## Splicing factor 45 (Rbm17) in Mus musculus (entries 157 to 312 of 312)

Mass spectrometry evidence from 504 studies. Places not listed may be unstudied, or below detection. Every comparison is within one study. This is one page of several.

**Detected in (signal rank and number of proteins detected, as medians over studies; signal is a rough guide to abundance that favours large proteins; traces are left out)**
- lung tumor [rank 2200 of 5000 (2 studies, 1500 to 3000)]
- stomach [rank 2800 of 7700 (3 studies, 2400 to 5200)]
- synovial fluid cells [rank 1800 of 3100 (1 study)]
- hepatoma cells [rank 2900 of 8600 (1 study)]
- morula [rank 2100 of 4300 (2 studies, 1400 to 2700)]
- cerebellum [rank 2500 of 6000 (7 studies, 1900 to 3100)]
- lung fibroblasts [rank 2700 of 7100 (1 study)]
- small intestine [rank 2500 of 6000 (2 studies, 1300 to 3600)]
- peritoneal macrophages [rank 2600 of 6800 (1 study)]
- lung [rank 2600 of 6300 (14 studies, middle half 2300 to 2900)]
- forebrain [rank 2800 of 7600 (1 study)]
- Hepa 1-6 cells [rank 2600 of 6100 (2 studies, 2200 to 2900)]
- RAW264.7 cells (Mus musculus with Streptococcus suis) [rank 1800 of 2800 (1 study)]
- reprogrammed hepatocytes [rank 2100 of 3800 (1 study)]
- cortical neurons (Mus musculus with West Nile virus) [rank 2300 of 4800 (1 study)]
- Paneth cells (Mus musculus with Salmonella enterica) [rank 2300 of 4600 (1 study)]
- bone marrow-derived dendritic cells [rank 1900 of 3200 (1 study)]
- lens [rank 1900 of 3100 (2 studies, 1800 to 1900)]
- subcutaneous white adipose tissue [rank 2900 of 7100 (2 studies, 2400 to 3300)]
- thalamus [rank 3200 of 8800 (1 study)]
- Paneth cells [rank 2300 of 4600 (1 study)]
- muscle-tendon junction [rank 2000 of 3400 (1 study)]
- liver endothelial cells [rank 2200 of 4100 (1 study)]
- thoracic aorta [rank 3100 of 7900 (1 study)]
- Y1 cells [rank 2000 of 3400 (1 study)]
- visceral adipose tissue [rank 2800 of 6300 (2 studies, 1900 to 3700)]
- sublingual gland [rank 2200 of 3900 (1 study)]
- 8-cell embryo [rank 2200 of 3900 (2 studies, 1600 to 2900)]
- glomeruli [rank 3500 of 9700 (1 study)]
- subcutaneous adipose tissue [rank 2800 of 6200 (2 studies, 1800 to 3800)]
- colon [rank 3100 of 7500 (5 studies, 2100 to 3700)]
- Pfa1 embryonic fibroblasts [rank 1900 of 2800 (1 study)]
- NCU10K cells [rank 2100 of 3600 (1 study)]
- jejunum [rank 2600 of 5400 (3 studies, 2400 to 2800)]
- glomerular endothelial cells [rank 2300 of 4000 (1 study)]
- cancer-associated fibroblasts [rank 2700 of 5500 (1 study)]
- kidney [rank 2800 of 6000 (15 studies, middle half 2200 to 3300)]
- nucleus pulposus [rank 2400 of 4300 (1 study)]
- brain endothelial cells [rank 2600 of 4900 (4 studies, 1600 to 3000)]
- brain [rank 3000 of 6600 (21 studies, middle half 2700 to 3800)]
- hypothalamus [rank 3100 of 7100 (3 studies, 2600 to 3800)]
- MIN6 cells [rank 3400 of 8300 (1 study)]
- skeletal muscle [rank 2700 of 5100 (4 studies, 2000 to 4300)]
- adipose tissue [rank 3100 of 6500 (1 study)]
- colon (Mus musculus with Citrobacter rodentium) [rank 2600 of 4700 (1 study)]
- liver [rank 2900 of 5700 (54 studies, middle half 2400 to 3200)]
- hippocampal neurons [rank 3300 of 7300 (2 studies, 2500 to 4100)]
- hippocampal CA pyramidal cell layer [rank 2400 of 3800 (1 study)]
- prefrontal cortex [rank 2900 of 5600 (4 studies, 2600 to 3900)]
- bone marrow inflammatory monocytes [rank 3200 of 6700 (1 study)]
- pancreas [rank 3400 of 7400 (2 studies)]
- small intestine epithelium [rank 2600 of 4200 (2 studies, 2300 to 2800)]
- submandibular gland [rank 2500 of 3900 (1 study)]
- aorta [rank 2700 of 4600 (2 studies)]
- hippocampus [rank 3300 of 6600 (14 studies, middle half 2600 to 4000)]
- distal colon [rank 3100 of 6000 (1 study)]
- osteoclasts [rank 2400 of 3500 (1 study)]
- heart [rank 2800 of 4800 (9 studies, middle half 2100 to 3000)]
- dorsal root ganglion [rank 3900 of 8800 (2 studies, 3600 to 4100)]
- mesangial cells [rank 2400 of 3500 (1 study)]
- C2C12 myotubes [rank 3000 of 5400 (2 studies, 2200 to 3900)]
- heart left ventricle [rank 3000 of 5100 (1 study)]
- kidney tubules [rank 3300 of 6100 (2 studies, 3100 to 3400)]
- proximal colon [rank 3200 of 5900 (1 study)]
- kidney glomerulus [rank 3900 of 8800 (1 study)]
- striatum [rank 3400 of 6100 (6 studies, 2900 to 4400)]
- brown adipose tissue [rank 3200 of 5300 (4 studies, 2200 to 3500)]
- ileum [rank 3400 of 6100 (1 study)]
- cultured hippocampal neurons [rank 2900 of 4400 (1 study)]
- NSC-34 cells [rank 3500 of 6300 (1 study)]
- preosteoclasts [rank 3300 of 5600 (1 study)]
- gonadal white adipocytes [rank 4000 of 7600 (1 study)]
- sciatic nerve [rank 3800 of 6700 (4 studies, 2600 to 4400)]
- N9 microglia [rank 3700 of 6300 (1 study)]
- midbrain [rank 3300 of 5100 (1 study)]
- calvarial osteoblasts [rank 3300 of 4800 (1 study)]
- blood myeloid cells [rank 3700 of 6000 (1 study)]
- pericytes [rank 3500 of 5000 (1 study)]
- mini-oocytes [rank 4200 of 6000 (1 study)]
- cortical astrocytes [rank 4500 of 6500 (1 study)]

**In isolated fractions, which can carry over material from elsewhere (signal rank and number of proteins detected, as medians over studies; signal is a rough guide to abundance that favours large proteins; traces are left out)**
- embryonic fibroblasts, chromatin gradient fraction 2 [rank 99 of 1900 (1 study)]
- liver, nucleus [rank 170 of 2800 (1 study)]
- liver, pericentric heterochromatin [rank 160 of 2100 (1 study)]
- brain, nucleus [rank 210 of 3100 (1 study)]
- embryonic stem cells, chromatin [rank 260 of 3400 (6 studies, 150 to 520)]
- forebrain excitatory neurons, nucleus [rank 220 of 2100 (1 study)]
- early differentiated embryonic stem cells, chromatin [rank 330 of 4200 (1 study)]
- pluripotent stem cells, chromatin [rank 460 of 5600 (1 study)]
- epiblast stem cells, chromatin [rank 400 of 4000 (1 study)]
- brain, pericentric heterochromatin [rank 340 of 2800 (1 study)]
- pachytene/diplotene/diakinesis spermatocytes, chromatin [rank 300 of 2000 (1 study)]
- embryonic stem cells, nuclear extract [rank 400 of 3200 (2 studies, 350 to 450)]
- C2C12 cells, nucleus [rank 620 of 5800 (1 study)]
- embryonic stem cells, nucleus [rank 530 of 4200 (3 studies, 510 to 880)]
- leptotene/zygotene spermatocytes, chromatin [rank 410 of 1700 (1 study)]
- stem cells, chromatin [rank 820 of 4300 (1 study)]
- bone marrow, cytoplasm [rank 1300 of 7300 (1 study)]
- hepatic stellate cells, membranes [rank 1000 of 3900 (1 study)]
- mesothelial cells, membranes [rank 1300 of 6000 (1 study)]
- small intestinal epithelial cells, membranes [rank 1400 of 6400 (1 study)]
- liver, nuclear extract [rank 1500 of 6500 (1 study)]
- brain microvessels, microvascular fragments [rank 2000 of 9100 (1 study)]
- kidney, nuclear extract [rank 1900 of 7200 (1 study)]
- bone marrow, membranes [rank 2500 of 8900 (1 study)]

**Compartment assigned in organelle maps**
- nucleus, non-chromatin [E14TG2a cells]
- nucleus [RAW264.7 cells]

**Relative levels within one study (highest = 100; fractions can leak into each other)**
- blastocyst 100, morula 65, 8-cell embryo 56, 4-cell embryo 39, down to MII oocytes 24
- microglia 100, BV-2 cells 32, cultured microglia 20
- small intestine 100, liver 89, kidney 73, spleen 63, down to heart 34
- paw skin 100, dorsal spinal cord 83, dorsal root ganglion 57, sciatic nerve 34
- fractions of neural stem cells: nucleus 100, whole 34, cytosol 22
- cerebellum 100, olfactory bulb 75, septum 65, hippocampus 56, down to striatum 47

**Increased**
- trametinib plus nintedanib (3 days) vs untreated, in secreted proteins in concentrated culture supernatant of mouse 9091 pancreatic cancer cells: quantified only in 9091 day 3 (n=3)
- trametinib plus nintedanib (7 days) vs untreated, in secreted proteins in concentrated culture supernatant of mouse 9091 pancreatic cancer cells: quantified only in 9091 day 7 (n=3)
- blastocyst vs full-grown oocyte, in blastocysts from C57BL/6J female x PWK/PhJ male mice, cultured in vitro from 8-cell embryos vs full-grown oocytes of C57BL/6J female mice: 6.2x (n=2)
- wild-type C. rodentium-attached cells (6 dpi) vs uninfected, in EpCAM+ colonic epithelial cells sorted from distal colon of C57BL/6 mice: 1.4x (n=3)
- CRM12 C. rodentium-attached cells (6 dpi) vs uninfected, in EpCAM+ colonic epithelial cells sorted from distal colon of C57BL/6 mice: 1.3x (n=3)
- CYLD-deficient vs wild-type, day 4 of reprogramming, in mouse embryonic fibroblasts and early iPSC colonies during reprogramming with Yamanaka factors: 1.6x (n=3)
- type 2 diabetes (DMSO vehicle) vs healthy control, in hippocampus of adult mice: 1.5x (n=4)
- young plasma sEV injection vs PBS injection, in kidney of 21-month-old male C57BL/6J mice: 1.3x (n=4)

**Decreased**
- 4 weeks vs 1 week of age, in brain of C57BL/6J mice: 1.8x (n=9)
- day 4 neutrophils vs day 0 progenitors, control cells, in neutrophils differentiated from mouse Hoxb8 cells for 4 days vs mouse Hoxb8 cell-derived progenitors, before differentiation: 2.5x (n=3)
- differentiated enterocyte-like state (Wnt inhibition with IWP-2) vs crypt-like state (Wnt stimulation with CHIR99021), in mini-gut organoids grown from mouse Lgr5+ intestinal stem cells in Matrigel: 1.5x (n=3)
- differentiated (Wnt inhibition, IWP-2) vs crypt-like (Wnt stimulation, CHIR99021), in mini-gut organoids grown in Matrigel from mouse Lgr5+ intestinal stem cells: 1.5x (n=3)
- 4 weeks vs 1 week of age, in kidney of C57BL/6J mice: 1.7x (n=10)
- postnatal day 5 vs day 2, in oocytes isolated from mouse ovaries: 1.7x (n=6)
- postnatal day 15 vs day 10, in oocytes isolated from mouse ovaries: 2.6x (n=6)
- beta-cell Vps41 knockout vs floxed control, in pancreatic islets of female mice: 1.5x (n=3)

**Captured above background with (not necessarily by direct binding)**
- MECP2 BioID pull-down vs luciferase BioID control, in BioID streptavidin pull-downs from cultured mouse cortical neurons: 2x (n=3)
- mTurbo-RBM7 (10 min biotin) vs untagged cells (10 min biotin), in streptavidin pull-downs from mouse embryonic stem cells: 45x (n=3)
- biotin-labelled p300 proximity pull-down vs no-biotin control, in streptavidin pull-downs from mouse gastruloids expressing a p300 proximity-labelling fusion: 2.1x (n=3)
- TRF2 ChIP vs IgG ChIP, in ChIP pull-downs of crosslinked chromatin from mouse liver: 2.8x (n=4)
- anti-ARGLU1 pull-down vs IgG, both vehicle-treated, in RIME antibody pull-downs from mouse Neuro-2a cells: quantified only in ARGLU1 vehicle (n=2)
- poly(A:U) vs poly(U), in nucleic acid affinity pull-downs from lysates of mouse RAW 264.7 macrophages: 2.4x (n=4)

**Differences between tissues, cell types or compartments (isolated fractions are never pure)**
- brain capillary fraction vs whole brain lysate, in Mus musculus: 2.2x higher (n=4)
- cerebellum vs frontal cortex, in Mus musculus: 1.8x higher (n=8)
- dentate gyrus granule cells vs CA pyramidal cells, in Mus musculus: 2.3x higher (n=2)
- nuclear extract vs cytosolic fraction, in fractions of E14 mouse embryonic stem cells: 4.3x higher (n=2)
- lung vs liver, ZT7, in Mus musculus nuclear extract: 2.5x lower (n=3)
- nucleus vs whole cell input, in mouse neural stem cells: 3x higher (n=4)
- nucleus vs cytosol, in mouse neural stem cells: 4.4x higher (n=4)
- podocytes vs endothelial cells, in Mus musculus: 1.8x lower (n=5)
- outer nuclear layer vs photoreceptor segments, in control mice, in Mus musculus: 14x higher (n=6)
- TIS vs parental cell lysate, in Mus musculus T-cell blasts: 6.7x lower (n=3)
- TIS vs parental cell lysate, in Mus musculus T-cell blasts: 65x lower (n=3)
- exosomes vs parental cell lysate, in Mus musculus T-cell blasts: 1.8x lower (n=3)
- tendon vs central muscle, in soleus muscle of mice, dissected into parts: 2x higher (n=4)

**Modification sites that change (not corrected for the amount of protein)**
- S155 phosphorylation (Q8JZX4): Ybx1 shRNA knockdown vs non-targeting shRNA, in mouse Ba/F3 pro-B cells expressing JAK2 V617F: 2.3x higher (n=4)
- S169 phosphorylation (Q8JZX4): JAK2 V617F vs wild-type JAK2, both untreated, in mouse Ba/F3 pro-B cells expressing JAK2: 1.6x higher (n=4)
- S169 phosphorylation (Q8JZX4): compound 258 (30 min) vs vehicle (30 min), in muscle bundles of mice: 4.7x higher (n=5)
- S169 phosphorylation (Q8JZX4): short stimulation vs unstimulated, Taok3 kinase-dead knock-in, in FACS-sorted naive CD8+ T cells from spleen of mice: 4.9x lower (n=3)
- S169 phosphorylation (Q8JZX4): norepinephrine (30 min) vs untreated, in isolated pancreatic islets of mice: 1.7x lower (n=3)
- S222 phosphorylation (Q8JZX4): JAK2 V617F vs wild-type JAK2, both untreated, in mouse Ba/F3 pro-B cells expressing JAK2: 2.9x higher (n=4)
- S222 phosphorylation (Q8JZX4): EPO vs untreated, wild-type JAK2, in mouse Ba/F3 pro-B cells expressing JAK2: 1.8x higher (n=4)
- S62 phosphorylation (Q8JZX4): high KCl (56 mM, 5 min) vs low KCl (5.6 mM, 5 min), in cultured hippocampal neurons from mouse embryos (DIV21): 2.3x higher (n=4)
- T71 phosphorylation (Q8JZX4): ruxolitinib and EPO vs EPO alone, wild-type JAK2, in mouse Ba/F3 pro-B cells expressing JAK2: 1.9x higher (n=4)